Proteins of in vitro Cedrela fissilis shoots grown with benzyladenine and putrescine [1-308 of 925]

Cedrela fissilis is a tropical tree of the mahogany family, and it can be propagated by growing shoots in vitro. These shoots, with their leaves and apical meristems, were grown for 30 days on MS medium with the cytokinin 6-benzyladenine (2.5 µM) and the polyamine putrescine (2.5 mM), which together gave the longest shoots. Total protein was extracted with trichloroacetic acid and acetone, and the peptides were quantified by label-free mass spectrometry against a C. fissilis sequence database.

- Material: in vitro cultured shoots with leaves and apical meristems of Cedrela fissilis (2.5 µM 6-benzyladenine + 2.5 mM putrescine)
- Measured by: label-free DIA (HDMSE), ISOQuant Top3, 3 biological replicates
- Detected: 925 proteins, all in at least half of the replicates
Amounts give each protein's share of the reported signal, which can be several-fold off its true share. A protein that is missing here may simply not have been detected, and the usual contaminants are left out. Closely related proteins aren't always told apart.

Ce_fissilis.013782.1 (Epidermis-specific secreted glycoprotein EP1): 0.96%; Ce_fissilis.004609.1 (Oxygen-evolving enhancer protein 2, chloroplastic): 0.92%; Ce_fissilis.011041.1 (ATP synthase subunit beta, chloroplastic): 0.91%; Ce_fissilis.005614.1 (Oxygen-evolving enhancer protein 1, chloroplastic): 0.89%; Ce_fissilis.000411.1 (Ribulose bisphosphate carboxylase small chain, chloroplastic): 0.76%; Ce_fissilis.009112.1 (Malate dehydrogenase): 0.74%; Ce_fissilis.018684.1 (Ribulose bisphosphate carboxylase/oxygenase activase 1, chloroplastic): 0.68%; Ce_fissilis.003786.1 (Major allergen Pru ar 1): 0.67%; Ce_fissilis.002854.1 (Thaumatin-like protein): 0.65%; Ce_fissilis.007079.1 (Fructose-bisphosphate aldolase 2, chloroplastic): 0.64%; Ce_fissilis.006379.1 (Osmotin-like protein OSML13): 0.61%; Ce_fissilis.010974.1 (20 kDa chaperonin, chloroplastic): 0.55%; Ce_fissilis.001741.1 (Probable cysteine protease RD21B): 0.54%; Ce_fissilis.016865.1 (ATP synthase subunit beta, mitochondrial): 0.53%; Ce_fissilis.013019.1 (Protein of unknown function, DUF642): 0.53%.
Ce_fissilis.018100.1 (Basic 7S globulin): 0.53%; Ce_fissilis.005917.1 (Epidermis-specific secreted glycoprotein EP1): 0.52%; Ce_fissilis.001215.1 (Leucine-rich repeat protein 1): 0.51%; Ce_fissilis.008984.1 (Triosephosphate isomerase, cytosolic): 0.51%; Ce_fissilis.005535.1 (Peroxidase 15): 0.48%; Ce_fissilis.002071.1 (Perakine reductase): 0.47%; Ce_fissilis.012880.1 (Nucleoside diphosphate kinase 1): 0.47%; Ce_fissilis.018100.2 (Basic 7S globulin): 0.47%; Ce_fissilis.006085.1 (Tubulin alpha chain): 0.47%; Ce_fissilis.017405.2 (Peroxidase 12): 0.47%; Ce_fissilis.014428.1 (Actin-7): 0.46%; Ce_fissilis.015306.1 (Basic 7S globulin): 0.45%; Ce_fissilis.001324.1 (Probable phospholipid hydroperoxide glutathione peroxidase): 0.45%; Ce_fissilis.000008.2 (Chlorophyll a-b binding protein 8, chloroplastic): 0.43%; Ce_fissilis.016683.1 (Aspartyl protease AED3): 0.42%.
Ce_fissilis.011946.2 (Acidic endochitinase): 0.42%; Ce_fissilis.015772.1 (Peroxiredoxin-2E, chloroplastic): 0.42%; Ce_fissilis.006015.1 (Germin-like protein subfamily 1 member 14): 0.41%; Ce_fissilis.006734.1 (31 kDa ribonucleoprotein, chloroplastic): 0.41%; Ce_fissilis.017003.1 (Glucan endo-1,3-beta-glucosidase): 0.4%; Ce_fissilis.007862.1 (Fasciclin-like arabinogalactan protein 6): 0.4%; Ce_fissilis.008811.1 (Esterase): 0.39%; Ce_fissilis.013557.1 (Fructose-bisphosphate aldolase 6, cytosolic): 0.39%; Ce_fissilis.015095.1 (Peroxidase 15): 0.39%; Ce_fissilis.007537.1 (Sedoheptulose-1,7-bisphosphatase, chloroplastic): 0.39%; Ce_fissilis.009802.1 (Chlorophyll a-b binding protein 151, chloroplastic): 0.38%; Ce_fissilis.014515.1 (ATP synthase subunit alpha, mitochondrial): 0.38%; Ce_fissilis.002927.1 (Calmodulin-related protein): 0.38%; Ce_fissilis.010608.1 (2-Cys peroxiredoxin BAS1-like, chloroplastic): 0.38%; Ce_fissilis.005415.1 (Glycerophosphodiester phosphodiesterase GDPDL3): 0.38%.
Ce_fissilis.010338.1 (Aspartyl protease AED3): 0.37%; Ce_fissilis.016967.1 (Beta carbonic anhydrase 1, chloroplastic): 0.37%; Ce_fissilis.005132.1 (Triosephosphate isomerase, chloroplastic): 0.37%; Ce_fissilis.009261.1 (Cysteine synthase): 0.36%; Ce_fissilis.017405.1 (Peroxidase 12): 0.36%; Ce_fissilis.010839.1 (Superoxide dismutase): 0.36%; Ce_fissilis.009300.1 (Mitochondrial outer membrane protein porin of 34 kDa): 0.35%; Ce_fissilis.004456.1 (Universal stress protein PHOS32): 0.35%; Ce_fissilis.008983.1 (Triosephosphate isomerase, cytosolic): 0.35%; Ce_fissilis.016050.2 (Glycine cleavage system H protein, mitochondrial): 0.34%; Ce_fissilis.013698.1 (Peptidyl-prolyl cis-trans isomerase CYP20-3, chloroplastic): 0.33%; Ce_fissilis.013923.1 (Peroxidase 15): 0.33%; Ce_fissilis.001428.1 (Ferredoxin-1, chloroplastic): 0.33%; Ce_fissilis.004456.2 (Universal stress protein PHOS32): 0.33%; Ce_fissilis.015424.1 (Cytochrome b6-f complex iron-sulfur subunit, chloroplastic): 0.33%.
Ce_fissilis.015704.1 (Chlorophyll a-b binding protein 21, chloroplastic): 0.33%; Ce_fissilis.014356.1 (Translationally-controlled tumor protein homolog): 0.33%; Ce_fissilis.009086.1 (Proteasome subunit beta type-6): 0.32%; Ce_fissilis.005206.1 (Membrane steroid-binding protein 1): 0.32%; Ce_fissilis.010810.1 (Auxin-binding protein ABP20): 0.32%; Ce_fissilis.004249.1 (Reactive Intermediate Deaminase A, chloroplastic): 0.31%; Ce_fissilis.007245.1 (Enoyl-[acyl-carrier-protein] reductase): 0.31%; Ce_fissilis.009318.1 (Germin-like protein subfamily 3 member 1): 0.31%; Ce_fissilis.018575.1 (Aldehyde dehydrogenase family 2 member B4, mitochondrial): 0.31%; Ce_fissilis.002712.1 (Probable fructokinase-4): 0.31%; Ce_fissilis.015141.1 (Plastid-lipid-associated protein, chloroplastic): 0.3%; Ce_fissilis.008304.1 (Alpha-galactosidase 3): 0.3%; Ce_fissilis.014996.1 (Tubulin beta-8 chain): 0.3%; Ce_fissilis.001268.1 (Putative 4-hydroxy-4-methyl-2-oxoglutarate aldolase 2): 0.3%; Ce_fissilis.017401.1 (Tubulin beta-6 chain): 0.3%.
Ce_fissilis.013782.2 (Epidermis-specific secreted glycoprotein EP1): 0.29%; Ce_fissilis.016025.1: 0.29%; Ce_fissilis.002464.1 (Nascent polypeptide-associated complex subunit alpha-like protein): 0.28%; Ce_fissilis.010970.1 (Elongation factor 1-delta): 0.28%; Ce_fissilis.001535.1 (Cold shock domain-containing protein 4): 0.28%; Ce_fissilis.018863.1 (Thiol protease aleurain): 0.27%; Ce_fissilis.010199.1 (Basic secretory protease): 0.27%; Ce_fissilis.016024.1 (Class V chitinase): 0.27%; Ce_fissilis.017944.1 (Alpha-xylosidase 1): 0.27%; Ce_fissilis.004086.1 (Non-specific lipid-transfer protein-like protein At2g13820): 0.26%; Ce_fissilis.017918.1 (Early nodulin-like protein 1): 0.26%; Ce_fissilis.011006.1 (40S ribosomal protein S12): 0.26%; Ce_fissilis.015536.1 (Malate dehydrogenase, mitochondrial): 0.26%; Ce_fissilis.015846.1 (Fasciclin-like arabinogalactan protein 7): 0.25%; Ce_fissilis.006118.1 (Photosystem II CP43 reaction center protein): 0.25%.
Ce_fissilis.008801.1 (Peroxidase 4): 0.25%; Ce_fissilis.010564.1 (V-type proton ATPase subunit B2): 0.25%; Ce_fissilis.015021.1 (Glycine-rich RNA-binding protein 3, mitochondrial): 0.25%; Ce_fissilis.014541.1 (Adenosine kinase 2): 0.25%; Ce_fissilis.009901.1 (Proteasome subunit alpha type-4): 0.24%; Ce_fissilis.006334.1 (MLP-like protein 423): 0.24%; Ce_fissilis.015764.1 (Uncharacterized protein At5g01610): 0.24%; Ce_fissilis.005977.1 (2,3-dimethylmalate lyase): 0.24%; Ce_fissilis.014524.1 (Proliferating cell nuclear antigen): 0.24%; Ce_fissilis.005050.1 (SAL1 phosphatase): 0.24%; Ce_fissilis.011383.1 (Protein HOTHEAD): 0.24%; Ce_fissilis.008713.1 (Leucine aminopeptidase 2, chloroplastic): 0.23%; Ce_fissilis.011841.1: 0.23%; Ce_fissilis.012383.1 (Mitochondrial-processing peptidase subunit alpha): 0.23%; Ce_fissilis.014343.1 (Proteasome subunit alpha type-5): 0.23%.
Ce_fissilis.011671.2 (Profilin-4): 0.23%; Ce_fissilis.012362.1 (Epidermis-specific secreted glycoprotein EP1): 0.23%; Ce_fissilis.009947.2 (Probable NAD(P)H dehydrogenase (quinone) FQR1-like 1): 0.23%; Ce_fissilis.013669.1 (Zeaxanthin epoxidase, chloroplastic): 0.23%; Ce_fissilis.015257.1 (GDSL esterase/lipase At5g33370): 0.23%; Ce_fissilis.018055.1 (Pectinesterase 3): 0.22%; Ce_fissilis.007193.1 (Glucan endo-1,3-beta-glucosidase): 0.22%; Ce_fissilis.000704.1 (Photosystem II 22 kDa protein, chloroplastic): 0.22%; Ce_fissilis.002720.1 (40S ribosomal protein SA): 0.22%; Ce_fissilis.013983.1 (Elongation factor 1-beta 1): 0.22%; Ce_fissilis.018743.1 (Peptidyl-prolyl cis-trans isomerase FKBP12): 0.22%; Ce_fissilis.018837.2 (Peptidyl-prolyl cis-trans isomerase): 0.22%; Ce_fissilis.011699.1 (V-type proton ATPase catalytic subunit A): 0.21%; Ce_fissilis.004006.1 (Malate dehydrogenase 1, mitochondrial): 0.21%; Ce_fissilis.001601.1 (Mitochondrial dicarboxylate/tricarboxylate transporter DTC): 0.21%.
Ce_fissilis.015457.1 (Protein usf): 0.21%; Ce_fissilis.006404.1 (Vacuolar-processing enzyme): 0.21%; Ce_fissilis.002282.2 (Caffeic acid 3-O-methyltransferase): 0.21%; Ce_fissilis.001101.1 (Phosphoglycolate phosphatase 1B, chloroplastic): 0.21%; Ce_fissilis.008361.1 (Proteasome subunit alpha type-1-B): 0.21%; Ce_fissilis.007829.1 (Plastid-lipid-associated protein 6, chloroplastic): 0.21%; Ce_fissilis.011301.1 (Chlorophyll a-b binding protein CP26, chloroplastic): 0.21%; Ce_fissilis.002774.1 (Phosphoribulokinase, chloroplastic): 0.21%; Ce_fissilis.007253.1 (RuBisCO large subunit-binding protein subunit alpha, chloroplastic): 0.21%; Ce_fissilis.009132.1 (Isoflavone reductase homolog PCBER): 0.21%; Ce_fissilis.010272.1 (Translationally-controlled tumor protein homolog): 0.2%; Ce_fissilis.005619.1 (Beta-glucosidase BoGH3B): 0.2%; Ce_fissilis.015428.1 (Photosystem I reaction center subunit XI, chloroplastic): 0.2%; Ce_fissilis.014974.2 (Basic blue protein): 0.2%; Ce_fissilis.003787.1 (Major allergen Pru av 1): 0.2%.
Ce_fissilis.004268.1 (Stem-specific protein TSJT1): 0.2%; Ce_fissilis.017395.1 (Beta-D-xylosidase 4): 0.2%; Ce_fissilis.006144.1 (Fasciclin-like arabinogalactan protein 1): 0.2%; Ce_fissilis.006084.1 (Tubulin alpha chain): 0.2%; Ce_fissilis.015082.1 (L-ascorbate oxidase homolog): 0.2%; Ce_fissilis.017762.1 (Isoflavone reductase homolog TP7): 0.2%; Ce_fissilis.006915.1 (Probable NAD(P)H dehydrogenase (quinone) FQR1-like 1): 0.19%; Ce_fissilis.011945.1 (Succinate--CoA ligase): 0.19%; Ce_fissilis.004732.1 (Aldehyde dehydrogenase family 2 member B7, mitochondrial): 0.19%; Ce_fissilis.004298.1 ((+)-neomenthol dehydrogenase): 0.19%; Ce_fissilis.003143.1 (Fasciclin-like arabinogalactan protein 2): 0.19%; Ce_fissilis.011298.1 (Thioredoxin superfamily protein): 0.19%; Ce_fissilis.016136.1 (Pyruvate dehydrogenase E1 component subunit beta-1, mitochondrial): 0.19%; Ce_fissilis.015062.2 (Hypersensitive-induced response protein 1): 0.19%; Ce_fissilis.004692.1 (Photosystem I reaction center subunit V, chloroplastic): 0.19%.
Ce_fissilis.012992.1 (Proteasome subunit alpha type-2-A): 0.19%; Ce_fissilis.005115.2 (Ubiquitin-60S ribosomal protein L40): 0.19%; Ce_fissilis.015561.1 (Proteasome subunit beta type-2-A): 0.19%; Ce_fissilis.012486.1 (Proteasome subunit beta type-1): 0.19%; Ce_fissilis.013555.1 (ADP-ribosylation factor): 0.18%; Ce_fissilis.016375.3 (Glycine-rich RNA-binding protein GRP1A): 0.18%; Ce_fissilis.009651.3 (Cysteine synthase, chloroplastic/chromoplastic): 0.18%; Ce_fissilis.000459.1 (Probable pectinesterase/pectinesterase inhibitor 40): 0.18%; Ce_fissilis.018592.1 (LysM domain-containing GPI-anchored protein 1): 0.18%; Ce_fissilis.007229.1 (Phosphoglycerate kinase 2, chloroplastic): 0.18%; Ce_fissilis.014363.1 (Short-chain dehydrogenase TIC 32, chloroplastic): 0.18%; Ce_fissilis.019047.1 (PLAT domain-containing protein 2): 0.18%; Ce_fissilis.014316.2: 0.18%; Ce_fissilis.018551.1 (Ubiquitin receptor RAD23c): 0.18%; Ce_fissilis.012147.1 (Nuclear transport factor 2B): 0.18%.
Ce_fissilis.015839.1 (Subtilisin-like protease SBT1.4): 0.18%; Ce_fissilis.015325.2 (MLP-like protein 31): 0.18%; Ce_fissilis.006726.1 (Ribulose-phosphate 3-epimerase, chloroplastic): 0.17%; Ce_fissilis.002539.1 (Malate dehydrogenase): 0.17%; Ce_fissilis.017826.2 (Quinone oxidoreductase): 0.17%; Ce_fissilis.010887.1 (Aspartyl protease family protein At5g10770): 0.17%; Ce_fissilis.013077.2 (Aspartic proteinase A1): 0.17%; Ce_fissilis.000574.1 (Pathogenesis-related protein PR-4B): 0.17%; Ce_fissilis.003446.1 (Mitochondrial outer membrane protein porin of 36 kDa): 0.17%; Ce_fissilis.012313.1 (Chlorophyll a-b binding protein 4, chloroplastic): 0.17%, seen in 2 of 3; Ce_fissilis.000463.1 (Mitochondrial phosphate carrier protein 3, mitochondrial): 0.17%; Ce_fissilis.006747.1 (Stem-specific protein TSJT1): 0.17%; Ce_fissilis.006840.1 (Tubulin beta-1 chain): 0.17%; Ce_fissilis.003225.1 (Carbonic anhydrase, chloroplastic): 0.17%; Ce_fissilis.018999.1 (Photosystem I reaction center subunit VI-2, chloroplastic): 0.17%.
Ce_fissilis.002902.1 (Kunitz trypsin inhibitor 2): 0.17%; Ce_fissilis.004356.1 (Secoisolariciresinol dehydrogenase): 0.17%; Ce_fissilis.008517.2 (Metalloendoproteinase 3-MMP): 0.17%; Ce_fissilis.001790.1 (Photosystem I reaction center subunit II, chloroplastic): 0.17%; Ce_fissilis.018179.1 (Probable plastid-lipid-associated protein 13, chloroplastic): 0.16%; Ce_fissilis.017753.1 (Isoflavone reductase homolog TP7): 0.16%; Ce_fissilis.017280.1 (Ankyrin repeat domain-containing protein 2B): 0.16%; Ce_fissilis.008123.1 (calcium-binding EF hand family protein): 0.16%; Ce_fissilis.012930.1 (Malate dehydrogenase, chloroplastic): 0.16%; Ce_fissilis.015866.1 (Secoisolariciresinol dehydrogenase): 0.16%; Ce_fissilis.007403.1 (Probable fructokinase-6, chloroplastic): 0.16%; Ce_fissilis.018219.3 (2-alkenal reductase (NADP(+)-dependent)): 0.16%; Ce_fissilis.013030.1 (Chitinase 4): 0.16%; Ce_fissilis.013745.1 (Far upstream element-binding protein 2): 0.16%; Ce_fissilis.005797.1 (Uncharacterized protein At2g37660, chloroplastic): 0.16%.
Ce_fissilis.016930.1 (Fumarylacetoacetase): 0.16%; Ce_fissilis.004767.2 (Major allergen Pru av 1): 0.15%; Ce_fissilis.015795.1 (Fruit protein pKIWI502): 0.15%; Ce_fissilis.012358.1 (26S proteasome non-ATPase regulatory subunit 4 homolog): 0.15%; Ce_fissilis.016375.2 (Glycine-rich RNA-binding protein): 0.15%; Ce_fissilis.017894.3 (Nodulin-related protein 1): 0.15%; Ce_fissilis.015635.1 (Spermidine synthase): 0.15%; Ce_fissilis.012931.1 (Photosystem II stability/assembly factor HCF136, chloroplastic): 0.15%; Ce_fissilis.018888.1 (Thioredoxin M4, chloroplastic): 0.15%; Ce_fissilis.015700.1 (DNA damage-repair/toleration protein DRT100): 0.15%; Ce_fissilis.015448.1 (Beta-fructofuranosidase, soluble isoenzyme I): 0.15%; Ce_fissilis.014854.1 (Enolase): 0.15%; Ce_fissilis.015325.3 (MLP-like protein 31): 0.15%; Ce_fissilis.016597.2 (Probable L-gulonolactone oxidase 6): 0.15%; Ce_fissilis.007698.1 (Methylmalonate-semialdehyde dehydrogenase [acylating], mitochondrial): 0.15%.
Ce_fissilis.015796.1 (Fasciclin-like arabinogalactan protein 10): 0.15%; Ce_fissilis.004807.2 (Protein CURVATURE THYLAKOID 1C, chloroplastic): 0.15%; Ce_fissilis.012882.1 (Protein ASPARTIC PROTEASE IN GUARD CELL 1): 0.15%; Ce_fissilis.002293.1 (Peroxiredoxin-2F, mitochondrial): 0.15%; Ce_fissilis.003520.1 (Thiamine thiazole synthase, chloroplastic): 0.15%; Ce_fissilis.001841.2 (Beta-hexosaminidase 2): 0.14%; Ce_fissilis.001679.1 (3-isopropylmalate dehydratase small subunit 3): 0.14%; Ce_fissilis.009661.1 (Uncharacterized protein At4g06744): 0.14%; Ce_fissilis.005087.1 (Glutaredoxin): 0.14%; Ce_fissilis.003482.1 (Endochitinase): 0.14%; Ce_fissilis.016453.1 (60S acidic ribosomal protein P3-2): 0.14%; Ce_fissilis.015459.1 (Oxygen-evolving enhancer protein 3-2, chloroplastic): 0.14%; Ce_fissilis.000393.1 (3-oxoacyl-[acyl-carrier-protein] reductase, chloroplastic): 0.14%; Ce_fissilis.017791.1 (Uncharacterized isomerase BH0283): 0.14%; Ce_fissilis.018641.1 (Polyadenylate-binding protein RBP45): 0.14%.
Ce_fissilis.002025.1 (NADPH-dependent alkenal/one oxidoreductase, chloroplastic): 0.14%; Ce_fissilis.009611.1 (Probable alpha-mannosidase At5g13980): 0.14%; Ce_fissilis.001212.2 (14 kDa proline-rich protein DC2.15): 0.14%; Ce_fissilis.009721.1 (Putative phosphatidylglycerol/phosphatidylinositol transfer protein DDB_G0282179): 0.14%; Ce_fissilis.018295.1 (Allene oxide cyclase, chloroplastic): 0.14%; Ce_fissilis.009745.2 (Probable cinnamyl alcohol dehydrogenase 1): 0.14%; Ce_fissilis.017489.1 (RNA-binding protein CP33, chloroplastic): 0.14%; Ce_fissilis.009542.1 (Gamma carbonic anhydrase 1, mitochondrial): 0.14%; Ce_fissilis.012598.1 (NADPH-dependent alkenal/one oxidoreductase, chloroplastic): 0.14%; Ce_fissilis.000974.1 (Chlorophyll a-b binding protein 13, chloroplastic): 0.14%; Ce_fissilis.017536.1 (Protein DJ-1 homolog D): 0.14%; Ce_fissilis.018593.1: 0.13%; Ce_fissilis.009374.1 (LysM domain-containing GPI-anchored protein 2): 0.13%; Ce_fissilis.014568.1 (60S acidic ribosomal protein P2B): 0.13%; Ce_fissilis.013718.1 (Probable 3-hydroxyisobutyrate dehydrogenase-like 1, mitochondrial): 0.13%.
Ce_fissilis.009638.1 (Mitochondrial pyruvate carrier 4): 0.13%; Ce_fissilis.012548.1 (Eukaryotic translation initiation factor 3 subunit F): 0.13%; Ce_fissilis.016689.1 (Tubulin beta-2 chain): 0.13%; Ce_fissilis.001196.1 (Ras-related protein Rab7): 0.13%; Ce_fissilis.016779.1 (Rhodanese-like domain-containing protein 4, chloroplastic): 0.13%; Ce_fissilis.005744.1 (3-hydroxyacyl-[acyl-carrier-protein] dehydratase FabZ): 0.13%; Ce_fissilis.016186.1 (Adenosine kinase 2): 0.13%; Ce_fissilis.016317.1 (Glyoxylate/succinic semialdehyde reductase 1): 0.13%; Ce_fissilis.016765.1 ((R,S)-reticuline 7-O-methyltransferase): 0.13%; Ce_fissilis.017328.1 (L-ascorbate oxidase): 0.13%; Ce_fissilis.006733.1 (RNA-binding protein CP31B, chloroplastic): 0.13%; Ce_fissilis.002924.1 (Beta-galactosidase 8): 0.13%; Ce_fissilis.014513.1 (Cytochrome c oxidase subunit 2): 0.13%; Ce_fissilis.015714.1 (Peroxisomal (S)-2-hydroxy-acid oxidase): 0.13%; Ce_fissilis.016815.1 (Stress-response A/B barrel domain-containing protein UP3): 0.13%.
Ce_fissilis.003154.2 (4-hydroxy-tetrahydrodipicolinate reductase 2, chloroplastic): 0.13%; Ce_fissilis.002033.1 (Monocopper oxidase-like protein SKU5): 0.12%; Ce_fissilis.010897.1 (Heme-binding protein 2): 0.12%; Ce_fissilis.013697.2 (Photosynthetic NDH subunit of lumenal location 5, chloroplastic): 0.12%; Ce_fissilis.000870.2 (HIPL1 protein): 0.12%; Ce_fissilis.005743.2 (3-hydroxyacyl-[acyl-carrier-protein] dehydratase FabZ): 0.12%; Ce_fissilis.005032.1 (DNA damage-repair/toleration protein DRT102): 0.12%; Ce_fissilis.013403.1 (Calcium sensing receptor, chloroplastic): 0.12%; Ce_fissilis.012496.1 (DNA repair RAD52-like protein 2, chloroplastic): 0.12%; Ce_fissilis.003571.1 (MLP-like protein 43): 0.12%; Ce_fissilis.015956.1 (Chalcone--flavonone isomerase): 0.12%; Ce_fissilis.015954.1 (Gamma carbonic anhydrase-like 1, mitochondrial): 0.12%; Ce_fissilis.009977.1 (Glyceraldehyde-3-phosphate dehydrogenase A, chloroplastic): 0.12%; Ce_fissilis.002060.1 (Probable glucan endo-1,3-beta-glucosidase A6): 0.12%; Ce_fissilis.016498.1 (Subtilisin-like protease SBT1.7): 0.12%.
Ce_fissilis.017963.1 (Selenium-binding protein 2): 0.12%; Ce_fissilis.016614.1 (60S acidic ribosomal protein P1-1): 0.12%; Ce_fissilis.013959.2 (Tubulin beta-4 chain): 0.12%; Ce_fissilis.004604.1 (Protein SRC2): 0.12%; Ce_fissilis.017159.1 (Subtilisin-like protease SBT1.7): 0.12%; Ce_fissilis.002901.3 (Non-classical arabinogalactan protein 30): 0.12%; Ce_fissilis.011270.1 (Protein GrpE): 0.12%; Ce_fissilis.007375.1 (Branched-chain amino acid aminotransferase 2, chloroplastic): 0.12%; Ce_fissilis.014293.1 (Probable acetyl-CoA acetyltransferase, cytosolic 2): 0.12%; Ce_fissilis.005796.1 (Uncharacterized protein At2g37660, chloroplastic): 0.11%; Ce_fissilis.003482.2 (Endochitinase): 0.11%; Ce_fissilis.006083.1 (Tubulin alpha-3 chain): 0.11%; Ce_fissilis.015339.2 (Auxin-induced in root cultures protein 12): 0.11%; Ce_fissilis.002665.1 (Germin-like protein subfamily 2 member 4): 0.11%; Ce_fissilis.015350.1 (GDSL esterase/lipase At5g45670): 0.11%.
Ce_fissilis.010160.1 (Uncharacterized protein OsI_027940): 0.11%; Ce_fissilis.016779.2 (Rhodanese-like domain-containing protein 4, chloroplastic): 0.11%; Ce_fissilis.002226.1 (Peroxidase 3): 0.11%; Ce_fissilis.014429.1 (Actin): 0.11%; Ce_fissilis.017575.1 (Protein YLS3): 0.11%; Ce_fissilis.012685.1 (Protein disulfide-isomerase): 0.11%; Ce_fissilis.000745.1 (Alpha-galactosidase 1): 0.11%; Ce_fissilis.011139.1 (Protein PLASTID TRANSCRIPTIONALLY ACTIVE 16, chloroplastic): 0.11%; Ce_fissilis.004434.1 (Thioredoxin H-type): 0.11%; Ce_fissilis.001988.1 (Probable 6-phosphogluconolactonase 4, chloroplastic): 0.11%; Ce_fissilis.009612.1 (Probable alpha-mannosidase At5g13980): 0.11%; Ce_fissilis.002523.1 (Basic 7S globulin): 0.11%; Ce_fissilis.005711.1 (Protease Do-like 1, chloroplastic): 0.11%; Ce_fissilis.001119.1 (Superoxide dismutase): 0.11%; Ce_fissilis.011248.1 (Probable ribose-5-phosphate isomerase 3, chloroplastic): 0.11%.
Ce_fissilis.011838.1 (Tropinone reductase homolog At5g06060): 0.11%; Ce_fissilis.001259.1 (Elongation factor Tu, chloroplastic): 0.11%; Ce_fissilis.018049.1 (GDSL esterase/lipase APG): 0.11%; Ce_fissilis.012378.2 (Mitochondrial carnitine/acylcarnitine carrier-like protein): 0.11%; Ce_fissilis.011761.1 (Ras-related protein RABH1e): 0.11%; Ce_fissilis.003219.1 (Probable chalcone--flavonone isomerase 3): 0.11%; Ce_fissilis.016022.1 (Cysteine-rich repeat secretory protein 38): 0.11%; Ce_fissilis.014596.1 (Cell division protein FtsZ homolog 2-1, chloroplastic): 0.11%.

Photosynthetic proteins rank near the top, including the oxygen-evolving enhancer proteins 1 and 2, the Rubisco small chain and Rubisco activase, and the chloroplast ATP synthase beta subunit, as expected for green leafy tissue. Secreted and defence-related proteins are also prominent, among them the epidermis-specific glycoprotein EP1, thaumatin- and osmotin-like proteins, several class III peroxidases, and an acidic endochitinase.